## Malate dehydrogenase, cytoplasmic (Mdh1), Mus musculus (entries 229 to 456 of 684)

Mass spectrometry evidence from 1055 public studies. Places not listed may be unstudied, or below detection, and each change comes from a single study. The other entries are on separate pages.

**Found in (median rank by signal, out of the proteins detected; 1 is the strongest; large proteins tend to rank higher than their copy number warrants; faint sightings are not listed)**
- granulosa cells [no. 190 of 3200 (1 study)]
- colon (Mus musculus with Citrobacter rodentium) [no. 240 of 4700 (1 study)]
- leukemia stem cells [no. 270 of 6100 (2 studies, 130 to 410)]
- hematopoietic progenitor cells [no. 280 of 6600 (1 study)]
- skin fibroblasts [no. 260 of 5400 (1 study)]
- dentate gyrus [no. 220 of 3800 (2 studies, 21 to 420)]
- blood myeloid cells [no. 280 of 6000 (1 study)]
- cortical projection neurons [no. 140 of 1400 (1 study)]
- mast cells [no. 290 of 6600 (1 study)]
- blood progenitor cells [no. 330 of 8300 (1 study)]
- B16 cells [no. 270 of 5600 (1 study)]
- AML cells [no. 280 of 5600 (1 study)]
- back skin [no. 220 of 3600 (1 study)]
- morula [no. 180 of 2400 (4 studies, 160 to 250)]
- RAW264.7 cells (Mus musculus with Streptococcus suis) [no. 200 of 2800 (1 study)]
- lens [no. 210 of 3100 (2 studies, 170 to 250)]
- bone marrow-derived dendritic cells (Mus musculus with Murine coronavirus) [no. 200 of 2600 (1 study)]
- Hoxb8-FL cells [no. 200 of 2600 (1 study)]
- preosteoclasts [no. 300 of 5600 (1 study)]
- BMA3.1A7 cells [no. 300 of 5500 (1 study)]
- cornea [no. 130 of 1000 (2 studies, 88 to 160)]
- neural stem cells [no. 240 of 3600 (4 studies, 66 to 420)]
- trachea [no. 140 of 1300 (1 study)]
- retinal progenitor cells [no. 270 of 4700 (1 study)]
- aortic arch [no. 160 of 1700 (3 studies, 120 to 490)]
- skeletal muscle fibers [no. 150 of 1500 (3 studies, 95 to 230)]
- lung adenocarcinoma cells [no. 300 of 5500 (1 study)]
- sperm [no. 260 of 4200 (3 studies, 190 to 390)]
- activated T cells [no. 190 of 2300 (1 study)]
- full-grown oocytes [no. 230 of 3200 (2 studies, 200 to 260)]
- intestinal dendritic cells [no. 99 of 580 (1 study)]
- alveolar macrophages [no. 260 of 4000 (1 study)]
- embryonic heart ventricle [no. 93 of 500 (1 study)]
- germinal vesicle oocytes [no. 260 of 3800 (2 studies, 240 to 280)]
- pre-B cells [no. 230 of 3000 (2 studies, 38 to 420)]
- 8-cell embryo [no. 180 of 1900 (4 studies, 150 to 210)]
- calvarial osteoblasts [no. 290 of 4800 (1 study)]
- forepaw [no. 250 of 3500 (1 study)]
- liver endothelial cells [no. 270 of 4100 (1 study)]
- embryo [no. 310 of 5400 (2 studies, 140 to 490)]
- Pfa1 cells [no. 270 of 4100 (1 study)]
- lymph node T cells [no. 360 of 7000 (1 study)]
- macrophages [no. 320 of 5500 (2 studies, 140 to 500)]
- anterior presomitic mesoderm [no. 380 of 7500 (1 study)]
- 4-cell embryo [no. 180 of 1700 (4 studies, 140 to 210)]
- T-cell blasts [no. 280 of 4100 (1 study)]
- induced regulatory T cells [no. 270 of 3800 (1 study)]
- immortalized macrophages [no. 260 of 3400 (2 studies, 210 to 320)]
- bone marrow neutrophils [no. 270 of 3700 (4 studies, 140 to 340)]
- mammary tumor cells [no. 240 of 2800 (2 studies, 90 to 380)]
- somites [no. 390 of 7500 (1 study)]
- posterior presomitic mesoderm [no. 390 of 7400 (1 study)]
- lens fiber cells [no. 220 of 2300 (1 study)]
- Hoxb8 progenitor cells [no. 320 of 4800 (1 study)]
- C2C12 myoblasts [no. 190 of 1700 (1 study)]
- urine [no. 110 of 610 (5 studies, 98 to 260)]
- blastocyst [no. 300 of 4200 (5 studies, 64 to 470)]
- lung fibroblasts [no. 400 of 7100 (1 study)]
- gastruloids [no. 340 of 5000 (1 study)]
- cytotoxic T cells [no. 390 of 6600 (5 studies, 290 to 450)]
- bone marrow-derived dendritic cells [no. 260 of 2900 (2 studies, 210 to 300)]
- 3T3-L1 adipocytes [no. 260 of 3000 (1 study)]
- J774A.1 cells [no. 370 of 5900 (1 study)]
- small mesenteric artery [no. 160 of 1100 (1 study)]
- 1-cell embryo [no. 220 of 2000 (2 studies)]
- bone marrow-derived macrophages [no. 290 of 3600 (13 studies, middle half 190 to 430)]
- NIH-3T3 cells [no. 320 of 4100 (10 studies, middle half 250 to 340)]
- small cell lung cancer cells [no. 380 of 5700 (1 study)]
- embryonic fibroblasts [no. 350 of 4800 (26 studies, middle half 290 to 460)]
- 2-cell embryo [no. 220 of 1800 (2 studies, 210 to 220)]
- bronchoalveolar lavage fluid [no. 130 of 690 (4 studies, 100 to 270)]
- lung neutrophils [no. 320 of 4000 (2 studies, 200 to 440)]
- metaphase II oocytes [no. 200 of 1600 (1 study)]
- Hoxb8-derived neutrophils [no. 320 of 3900 (1 study)]
- embryonic stem cells [no. 370 of 4900 (26 studies, middle half 300 to 500)]
- MH22a cells [no. 420 of 6300 (1 study)]
- Y1 cells [no. 310 of 3400 (1 study)]
- colon epithelial cells [no. 370 of 4700 (5 studies, 220 to 530)]
- MPC3 cells [no. 280 of 2500 (1 study)]
- spermatogonia [no. 440 of 5900 (2 studies, 320 to 560)]
- CT26 cells [no. 260 of 2100 (1 study)]
- synovial fluid [no. 260 of 2000 (1 study)]
- cortical cultures [no. 300 of 2700 (2 studies, 64 to 530)]
- head [no. 440 of 5800 (1 study)]
- Ba/F3 cells [no. 410 of 4900 (3 studies, 340 to 430)]
- cornea (Mus musculus with Homo sapiens) [no. 170 of 830 (1 study)]
- activated splenocytes [no. 430 of 5000 (1 study)]
- Pfa1 embryonic fibroblasts [no. 270 of 1900 (1 study)]
- pancreatic cancer cells [no. 520 of 7100 (1 study)]
- cerebrospinal fluid [no. 190 of 900 (8 studies, middle half 120 to 230)]
- mIMCD-3 cells [no. 450 of 5100 (2 studies, 420 to 480)]
- LLC cells [no. 470 of 5500 (1 study)]
- carotid artery [no. 110 of 300 (1 study)]
- CLU177 cells [no. 410 of 4100 (1 study)]
- bEnd.3 cells [no. 470 of 5300 (2 studies, 340 to 600)]
- Th17 cells [no. 440 of 4600 (2 studies, 270 to 620)]
- fibroblasts [no. 520 of 6400 (2 studies, 490 to 560)]
- blood serum [no. 200 of 840 (3 studies, 150 to 360)]
- alveolar type 2 cells [no. 420 of 3700 (1 study)]
- middle cerebral artery [no. 230 of 1100 (1 study)]
- tendon [no. 390 of 3000 (2 studies, 27 to 760)]
- oocytes [no. 340 of 2000 (7 studies, 150 to 1200)]
- TtT/GF cells [no. 330 of 2000 (1 study)]
- efferent mesenteric lymph [no. 140 of 350 (1 study)]
- MC3T3 cells [no. 170 of 480 (1 study)]
- RIL-175 cells [no. 340 of 1900 (1 study)]
- tail tendon [no. 380 of 2300 (1 study)]
- ML-1 cells [no. 670 of 7000 (1 study)]
- LSK hematopoietic stem and progenitor cells [no. 310 of 1500 (1 study)]
- ascites [no. 320 of 1500 (2 studies, 260 to 370)]
- pericytes [no. 590 of 5000 (1 study)]
- feces (Mus musculus with microbial community) [no. 110 of 170 (1 study)]
- spermatocytes [no. 710 of 7000 (1 study)]
- liver-recruited macrophages [no. 580 of 4600 (1 study)]
- intestinal villus [no. 280 of 1000 (1 study)]
- periodontal ligament [no. 200 of 500 (1 study)]
- blood plasma [no. 260 of 830 (11 studies, middle half 240 to 300)]
- primary myoblasts [no. 640 of 5000 (2 studies, 340 to 940)]
- colon epithelium (Mus musculus with Citrobacter rodentium) [no. 720 of 6300 (1 study)]
- oocytes and preimplantation embryos [no. 470 of 2600 (1 study)]
- E0771 cells [no. 710 of 6000 (1 study)]
- muscle satellite cells [no. 500 of 2700 (1 study)]
- renal proximal tubule cells [no. 430 of 2000 (1 study)]
- embryo head [no. 840 of 7400 (1 study)]
- lymph node fibroblastic reticular cells [no. 530 of 2800 (1 study)]
- lung endothelial cells [no. 300 of 900 (1 study)]
- intestinal crypts [no. 630 of 3800 (2 studies, 280 to 980)]
- PMJ2-R cells [no. 200 of 370 (1 study)]
- lung tumor-derived cells [no. 440 of 1800 (1 study)]
- KPK cells [no. 630 of 3700 (1 study)]
- kidney medullary cells [no. 680 of 4200 (1 study)]
- afferent mesenteric lymph [no. 190 of 330 (1 study)]
- heart endothelial cells [no. 310 of 820 (1 study)]
- monocytic MDSCs [no. 470 of 1900 (1 study)]
- type II pneumocytes [no. 450 of 1600 (1 study)]
- Renca cells [no. 340 of 920 (1 study)]
- skeletal muscle endothelial cells [no. 330 of 810 (1 study)]
- cecal submucosal edema [no. 540 of 2100 (1 study)]
- bone marrow myeloid cells [no. 200 of 300 (1 study)]
- feces (microbial community with Mus musculus) [no. 270 of 530 (2 studies, 110 to 440)]
- hepatocellular carcinoma tumor [no. 410 of 1100 (1 study)]
- pancreatic cancer organoids [no. 890 of 5100 (1 study)]
- dorsal root ganglion macrophages [no. 540 of 1900 (1 study)]
- amniotic fluid [no. 290 of 530 (1 study)]
- reticulocytes [no. 570 of 2000 (1 study)]
- feces [no. 410 of 990 (1 study)]
- pulmonary artery smooth muscle cells [no. 620 of 2200 (1 study)]
- Th2 cells [no. 1100 of 7200 (2 studies, 650 to 1600)]
- hepatoma cells [no. 1200 of 8600 (1 study)]
- bone marrow inflammatory monocytes [no. 1100 of 6700 (1 study)]
- cecal contents (microbial community with Mus musculus) [no. 640 of 1800 (1 study)]
- dendritic cells [no. 370 of 560 (1 study)]
- intestinal smooth muscle [no. 510 of 960 (1 study)]
- round spermatids [no. 1400 of 6100 (2 studies, 890 to 1900)]
- cerebral microvessels [no. 900 of 2300 (1 study)]
- intestinal crypt (Paneth cell-enriched) [no. 600 of 1000 (1 study)]
- pancreatic ductal adenocarcinoma xenograft (Homo sapiens with Mus musculus) [no. 1200 of 2800 (1 study)]
- KP-1 cells [no. 1400 of 3600 (1 study)]
- mammary xenograft tumor (Homo sapiens with Mus musculus) [no. 2100 of 8100 (1 study)]

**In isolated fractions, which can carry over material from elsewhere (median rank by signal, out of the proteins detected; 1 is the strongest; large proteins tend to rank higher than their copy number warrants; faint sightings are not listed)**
- hippocampus, cytosol [no. 17 of 7800 (1 study)]
- cerebral cortex, cytosol [no. 20 of 8200 (1 study)]
- dental epithelium, cytoplasm [no. 7 of 790 (1 study)]
- brain microvessels, microvascular fragments [no. 28 of 9100 (1 study)]
- cortical neuron neurites, neurites [no. 24 of 4500 (1 study)]
- heart left ventricle, soluble fraction [no. 25 of 3800 (1 study)]
- hippocampus, soluble fraction [no. 17 of 1500 (1 study)]
- cortical neuron soma, soma [no. 39 of 5800 (1 study)]
- inferior colliculus, synaptosome-enriched P2 fraction [no. 44 of 4700 (1 study)]
- brain and spinal cord, myelin [no. 43 of 4400 (1 study)]
- liver, post-nuclear supernatant [no. 41 of 3800 (1 study)]
- retina photoreceptor segments, photoreceptor segments [no. 37 of 3000 (1 study)]
- gonadal white adipocytes, culture medium [no. 58 of 6900 (1 study)]
- liver, cytoplasm [no. 57 of 6600 (1 study)]
- retina outer nuclear layer, outer nuclear layer [no. 41 of 3200 (1 study)]
- primary hepatocytes, culture medium [no. 39 of 2900 (1 study)]
- skeletal muscle, soluble fraction [no. 42 of 3100 (1 study)]
- gastrocnemius muscle, soluble fraction [no. 51 of 4300 (1 study)]
- brain, extracellular vesicles [no. 36 of 1700 (4 studies, 31 to 200)]
- hippocampus, P2 membrane fraction [no. 52 of 2900 (1 study)]
- liver, membranes [no. 60 of 3500 (1 study)]
- skeletal muscle, cytosol [no. 40 of 1500 (1 study)]
- cortical cultures, culture medium (Mus musculus with Human alphaherpesvirus 1) [no. 54 of 2600 (1 study)]
- bone marrow, cytoplasm [no. 91 of 7300 (1 study)]
- synaptosomes [no. 52 of 2300 (2 studies, 48 to 55)]
- cortical cultures, culture medium [no. 56 of 2500 (1 study)]
- cerebral cortex, synaptosomes [no. 92 of 6400 (2 studies, 38 to 150)]
- dental epithelium, nucleus [no. 52 of 2000 (1 study)]
- cerebellar neurons, axons [no. 39 of 1100 (1 study)]
- bone marrow neutrophils, neutrophil extracellular traps (Mus musculus with SFTS virus) [no. 82 of 4200 (1 study)]
- brain, synaptic vesicles [no. 78 of 3100 (1 study)]
- cancer-associated fibroblasts, culture medium [no. 83 of 3400 (1 study)]
- striatum, crude synaptosomes [no. 41 of 830 (1 study)]
- mesothelial cells, cytosol [no. 94 of 4200 (1 study)]
- striatum synaptosomes, synaptosomes [no. 73 of 2500 (1 study)]
- C2C12 cells, cytoplasm [no. 120 of 6900 (1 study)]
- bone marrow neutrophils, neutrophil extracellular traps [no. 100 of 4600 (1 study)]
- astrocytes, culture medium [no. 88 of 3400 (1 study)]
- brain, synaptosomes [no. 64 of 1800 (1 study)]
- brain, synaptoneurosomes [no. 99 of 4300 (1 study)]
- cortical neurons, axons [no. 54 of 1100 (1 study)]
- kidney, nuclear extract [no. 140 of 7200 (1 study)]
- hepatocytes, culture medium [no. 63 of 1400 (1 study)]
- striatum, extracellular vesicles [no. 50 of 790 (1 study)]
- brain, amyloid plaques [no. 45 of 610 (1 study)]
- heart, membranes [no. 120 of 3800 (2 studies, 73 to 160)]
- brain, mitochondria [no. 97 of 2400 (3 studies, 81 to 220)]
- fibroblasts, culture medium [no. 90 of 1900 (2 studies, 70 to 110)]
- cerebellum, synaptic membranes [no. 110 of 3000 (1 study)]
- hippocampus, synaptosomes [no. 130 of 3900 (6 studies, 13 to 150)]
- hepatic stellate cells, cytosol [no. 120 of 3100 (1 study)]
- striatum, synaptosomes [no. 150 of 4300 (2 studies, 83 to 210)]
- striatum, synaptic membranes [no. 120 of 2700 (2 studies, 93 to 150)]
- striatum, synaptic mitochondria [no. 76 of 1000 (1 study)]
- bone marrow-derived macrophages, culture medium [no. 83 of 1200 (1 study)]
- stem cells, chromatin [no. 160 of 4300 (1 study)]
- MH-S cells, extracellular vesicles [no. 160 of 4300 (1 study)]
- T cells, extracellular vesicles [no. 63 of 620 (1 study)]
- T-cell blasts, exosomes [no. 140 of 3100 (1 study)]
- Tm1 cells, culture medium [no. 78 of 940 (1 study)]
- cortical neurons, membranes [no. 120 of 1900 (1 study)]
- primary neurons, culture medium [no. 59 of 470 (1 study)]
- kidney, ribosomes [no. 50 of 310 (1 study)]
- Melan-a cells, culture medium [no. 85 of 850 (1 study)]
- spinal cord, insoluble fraction [no. 180 of 3800 (1 study)]
- cerebral cortex, synaptoneurosomes [no. 220 of 5500 (2 studies, 200 to 240)]
- lung, soluble fraction [no. 130 of 1900 (1 study)]
- MIN6 cells, extracellular vesicles [no. 99 of 1100 (1 study)]
- embryonic fibroblasts, culture medium [no. 150 of 2300 (2 studies, 140 to 150)]